GRB2 (Growth factor receptor-bound protein 2) in Bos taurus

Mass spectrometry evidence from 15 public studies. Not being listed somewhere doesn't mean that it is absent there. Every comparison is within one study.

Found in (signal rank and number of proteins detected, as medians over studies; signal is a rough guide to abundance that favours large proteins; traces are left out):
* skeletal muscle	no. 420 of 940 (1 study)
* submandibular gland	no. 800 of 3100 (1 study)
* milk somatic cells	no. 750 of 1500 (1 study)
* anterior pituitary	no. 1200 of 3800 (1 study)
* rumen epithelium	no. 1100 of 3000 (1 study)
* granulosa cells	no. 1300 of 4100 (1 study)
* cerebral cortex	no. 730 of 1200 (1 study)
* MDBK cells (Bos taurus with Caprine alphaherpesvirus 1)	no. 1200 of 3100 (1 study)
* arcuate nucleus	no. 1400 of 4300 (1 study)
* testis	no. 1500 of 4400 (1 study)
* MDBK cells	no. 1300 of 3100 (1 study)
* corpus luteum	no. 1100 of 1700 (1 study)
* blastocyst	no. 1500 of 2300 (1 study)
* kidney	no. 2300 of 5200 (1 study)
* myoblasts	no. 2400 of 4800 (1 study)

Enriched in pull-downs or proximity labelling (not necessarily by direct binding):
* anti-alpha4s pull-down vs OX8 control antibody pull-down, in immunoprecipitates from bovine testis: 5.7-fold (n=4)